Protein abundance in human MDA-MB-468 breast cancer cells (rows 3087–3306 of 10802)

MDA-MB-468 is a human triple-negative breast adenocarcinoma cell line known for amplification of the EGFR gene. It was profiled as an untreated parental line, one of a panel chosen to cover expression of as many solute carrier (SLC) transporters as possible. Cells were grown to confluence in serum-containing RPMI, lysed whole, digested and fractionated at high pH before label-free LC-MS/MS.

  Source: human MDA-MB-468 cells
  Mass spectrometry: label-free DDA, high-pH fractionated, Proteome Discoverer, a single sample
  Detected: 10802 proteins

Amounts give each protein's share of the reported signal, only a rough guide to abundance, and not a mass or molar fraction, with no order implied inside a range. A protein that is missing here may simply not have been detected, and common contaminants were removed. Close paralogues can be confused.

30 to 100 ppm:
Disintegrin and metalloproteinase domain-containing protein 9 (ADAM9); Alpha-ketoglutarate-dependent dioxygenase alkB homolog 4 (ALKBH4); Angiomotin-like protein 2 (AMOTL2); Ankyrin repeat and LEM domain-containing protein 2 (ANKLE2); Serine/threonine-protein phosphatase 6 regulatory ankyrin repeat subunit C (ANKRD52); Rho GTPase-activating protein 32 (ARHGAP32); AT-rich interactive domain-containing protein 2 (ARID2); Calcium-transporting ATPase type 2C member 1 (ATP2C1); V-type proton ATPase subunit G 1 (ATP6V1G1); B-cell lymphoma/leukemia 10 (BCL10); BUD13 homolog (BUD13); Splicing factor C9orf78 (C9orf78); Calmodulin-regulated spectrin-associated protein 2 (CAMSAP2); Caveolin-1 (CAV1); Chromobox protein homolog 1 (CBX1); Coiled-coil domain-containing protein 25 (CCDC25); Coiled-coil domain-containing protein 93 (CCDC93); Cadherin-1 (CDH1); Cyclin-dependent kinase 7 (CDK7).
Threonylcarbamoyladenosine tRNA methylthiotransferase (CDKAL1); Chromodomain Y-like protein (CDYL); Centromere-associated protein E (CENPE); Centrosomal protein of 85 kDa (CEP85); Liver carboxylesterase 1 (CES1); Centrin-2 (CETN2); Choline kinase alpha (CHKA); Charged multivesicular body protein 6 (CHMP6); Protein canopy homolog 3 (CNPY3); Cordon-bleu protein-like 1 (COBLL1); Conserved oligomeric Golgi complex subunit 6 (COG6); Collagen alpha-3(VI) chain (COL6A3); COMM domain-containing protein 9 (COMMD9); Coronin-7 (CORO7); Cytochrome c oxidase assembly protein COX20, mitochondrial (COX20); Crooked neck-like protein 1 (CRNKL1); Transcriptional repressor CTCF (CTCF); CWF19-like protein 1 (CWF19L1); DDB1- and CUL4-associated factor 8 (DCAF8).
dCTP pyrophosphatase 1 (DCTPP1); Probable ATP-dependent RNA helicase DDX28 (DDX28); Disks large-associated protein 5 (DLGAP5); DnaJ homolog subfamily C member 1 (DNAJC1); Dedicator of cytokinesis protein 1 (DOCK1); Desmocollin-2 (DSC2); Dual specificity protein phosphatase 12 (DUSP12); Cytoplasmic dynein 2 heavy chain 1 (DYNC2H1); Polycomb protein EED (EED); Elongin-A (ELOA); Elongator complex protein 3 (ELP3); Histone acetyltransferase p300 (EP300); Protein 4.1 (EPB41); Ephrin type-B receptor 2 (EPHB2); General transcription and DNA repair factor IIH helicase/translocase subunit XPB (ERCC3); ESF1 homolog (ESF1); Electron transfer flavoprotein-ubiquinone oxidoreductase, mitochondrial (ETFDH); Exocyst complex component 6B (EXOC6B); Histone-lysine N-methyltransferase EZH2 (EZH2).
Protein FAM114A2 (FAM114A2); Fatty acyl-CoA reductase 1 (FAR1); Phenylalanine--tRNA ligase, mitochondrial (FARS2); F-box/LRR-repeat protein 12 (FBXL12); F-box/LRR-repeat protein 18 (FBXL18); Forkhead box protein K1 (FOXK1); FYVE and coiled-coil domain-containing protein 1 (FYCO1); GRIP and coiled-coil domain-containing protein 1 (GCC1); Golgin subfamily A member 5 (GOLGA5); PTB domain-containing engulfment adapter protein 1 (GULP1); Hepatoma-derived growth factor-related protein 2 (HDGFL2); 3'-5' exoribonuclease HELZ2 (HELZ2); Protein HID1 (HID1); Biotin--protein ligase (HLCS); BLOC-2 complex member HPS6 (HPS6); Integrator complex subunit 11 (INTS11); Integrator complex subunit 4 (INTS4); Ubiquitin-like protein ISG15 (ISG15); Integrin alpha-2 (ITGA2).
Intersectin-2 (ITSN2); Protein IWS1 homolog (IWS1); Kinesin-like protein KIF13A (KIF13A); Kinesin-like protein KIF1B (KIF1B); Kinesin-like protein KIF21A (KIF21A); Laminin subunit alpha-5 (LAMA5); Leucine--tRNA ligase, mitochondrial (LARS2); Low-density lipoprotein receptor (LDLR); RNA polymerase-associated protein LEO1 (LEO1); LIM and calponin homology domains-containing protein 1 (LIMCH1); Protein lin-7 homolog C (LIN7C); Lethal(2) giant larvae protein homolog 1 (LLGL1); Lon protease homolog 2, peroxisomal (LONP2); Leucine-rich repeat-containing protein 1 (LRRC1); U6 snRNA-associated Sm-like protein LSm8 (LSM8); Membrane-associated guanylate kinase, WW and PDZ domain-containing protein 1 (MAGI1); m-AAA protease-interacting protein 1, mitochondrial (MAIP1); Protein MAK16 homolog (MAK16); Mannosyl-oligosaccharide 1,2-alpha-mannosidase IA (MAN1A1).
Lysosomal alpha-mannosidase (MAN2B1); MAP7 domain-containing protein 1 (MAP7D1); Methyl-CpG-binding domain protein 2 (MBD2); LRP chaperone MESD (MESD); Melanoma inhibitory activity protein 2 (MIA2); Mitochondrial intermediate peptidase (MIPEP); Malonyl-CoA decarboxylase, mitochondrial (MLYCD); Large ribosomal subunit protein uL2m (MRPL2); Large ribosomal subunit protein mL50 (MRPL50); Large ribosomal subunit protein mL62 (MRPL58); Ribosome-recycling factor, mitochondrial (MRRF); Asparaginyl-tRNA synthetase (NARS2); Neurobeachin-like protein 2 (NBEAL2); Nuclear distribution protein nudE homolog 1 (NDE1); Protein arginine methyltransferase NDUFAF7, mitochondrial (NDUFAF7); Nectin-2 (NECTIN2); Serine/threonine-protein kinase Nek7 (NEK7); Nuclear factor 1 B-type (NFIB); Notchless protein homolog 1 (NLE1).
Nucleolar protein 3 (NOL3); Glucocorticoid receptor (NR3C1); Nuclear receptor-binding protein (NRBP1); Histone-lysine N-methyltransferase NSD2 (NSD2); 28S rRNA (cytosine-C(5))-methyltransferase (NSUN5); Protein odr-4 homolog (ODR4); Oxysterol-binding protein-related protein 11 (OSBPL11); Deubiquitinase OTUD6B (OTUD6B); Protein PALS2 (PALS2); Poly(A)-specific ribonuclease PARN (PARN); Pre-mRNA cleavage complex 2 protein Pcf11 (PCF11); cGMP-specific 3',5'-cyclic phosphodiesterase (PDE5A); Pyruvate dehydrogenase phosphatase regulatory subunit, mitochondrial (PDPR); Chronophin (PDXP); Peflin (PEF1); Polyhomeotic-like protein 2 (PHC2); PHD finger protein 14 (PHF14); PHD and RING finger domain-containing protein 1 (PHRF1); GPI-anchor transamidase (PIGK).
GPI-anchor transamidase component PIGS (PIGS); Pirin (PIR); Pleckstrin homology domain-containing family H member 2 (PLEKHH2); Serine/threonine-protein kinase PLK1 (PLK1); DNA polymerase alpha subunit B (POLA2); DNA-directed RNA polymerase I subunit RPA49 (POLR1E); DNA-directed RNA polymerases I, II, and III subunit RPABC1 (POLR2E); DNA-directed RNA polymerase III subunit RPC1 (POLR3A); DNA-directed RNA polymerase, mitochondrial (POLRMT); Ribonuclease P protein subunit p29 (POP4); Liprin-beta-2 (PPFIBP2); Periphilin-1 (PPHLN1); Protein phosphatase 1A (PPM1A); 5'-AMP-activated protein kinase catalytic subunit alpha-1 (PRKAA1); Protein kinase C delta type (PRKCD); Proteasome assembly chaperone 3 (PSMG3); Dihydropteridine reductase (QDPR); Glutamyl-tRNA(Gln) amidotransferase subunit A, mitochondrial (QRSL1); Ras-related protein Rab-8A (RAB8A).
Rac GTPase-activating protein 1 (RACGAP1); Ral GTPase-activating protein subunit beta (RALGAPB); Probable RNA-binding protein 19 (RBM19); RNA-binding protein 6 (RBM6); RNA 3'-terminal phosphate cyclase-like protein (RCL1); Reticulocalbin-2 (RCN2); Retinol dehydrogenase 14 (RDH14); Proto-oncogene c-Rel (REL); MHC class II regulatory factor RFX1 (RFX1); Rapamycin-insensitive companion of mTOR (RICTOR); Replication protein A 14 kDa subunit (RPA3); Regulation of nuclear pre-mRNA domain-containing protein 1A (RPRD1A); Protein S100-A2 (S100A2); Stearoyl-CoA desaturase (SCD); Stromal cell-derived factor 2-like protein 1 (SDF2L1); Adapter SH3BGRL (SH3BGRL); SHC SH2 domain-binding protein 1 (SHCBP1); Neutral amino acid transporter A (SLC1A4); SWI/SNF-related matrix-associated actin-dependent regulator of chromatin subfamily A member 2 (SMARCA2).
Small integral membrane protein 12 (SMIM12); Sorting nexin-9 (SNX9); Sorbin and SH3 domain-containing protein 1 (SORBS1); Serine palmitoyltransferase 2 (SPTLC2); Steroid receptor RNA activator 1 (SRA1); Translocon-associated protein subunit gamma (SSR3); Syntaxin-12 (STX12); Polycomb protein SUZ12 (SUZ12); Tyrosine-protein kinase SYK (SYK); Nesprin-3 (SYNE3); Synaptojanin-1 (SYNJ1); Synergin gamma (SYNRG); Transforming acidic coiled-coil-containing protein 1 (TACC1); Transforming acidic coiled-coil-containing protein 3 (TACC3); TBC1 domain family member 1 (TBC1D1); Tubulin-specific chaperone C (TBCC); TRPM8 channel-associated factor 1 (TCAF1); Tyrosyl-DNA phosphodiesterase 2 (TDP2); Tudor domain-containing protein 7 (TDRD7).
Telomere length regulation protein TEL2 homolog (TELO2); Alpha-globin transcription factor CP2 (TFCP2); Thymocyte nuclear protein 1 (THYN1); Fructose-2,6-bisphosphatase TIGAR (TIGAR); Complex I assembly factor TIMMDC1, mitochondrial (TIMMDC1); Bax inhibitor 1 (TMBIM6); Transmembrane protein 131 (TMEM131); Putative divalent cation/proton antiporter TMEM165 (TMEM165); Mechanosensitive cation channel TMEM63A (TMEM63A); Trimethyllysine dioxygenase, mitochondrial (TMLHE); Trinucleotide repeat-containing gene 6B protein (TNRC6B); Quinone oxidoreductase PIG3 (TP53I3); Tripeptidyl-peptidase 1 (TPP1); TNF receptor-associated factor 2 (TRAF2); E3 ubiquitin-protein ligase TRIM65 (TRIM65); tRNA (guanine(27)-N(2))-dimethyltransferase (TRMT1L); Ubiquitin-associated protein 2 (UBAP2); Ubiquilin-2 (UBQLN2); Vesicle transport protein USE1 (USE1).
Probable U3 small nucleolar RNA-associated protein 11 (UTP11); Protein VAC14 homolog (VAC14); Vacuolar ATPase assembly integral membrane protein VMA21 (VMA21); Vacuolar protein sorting-associated protein 26B (VPS26B); Visinin-like protein 1 (VSNL1); Serine/threonine-protein kinase WNK1 (WNK1); Xaa-Pro aminopeptidase 3 (XPNPEP3); Palmitoyltransferase ZDHHC5 (ZDHHC5); E3 ubiquitin-protein ligase ZFP91 (ZFP91); Zinc finger protein 217 (ZNF217); E3 SUMO-protein ligase ZNF451 (ZNF451).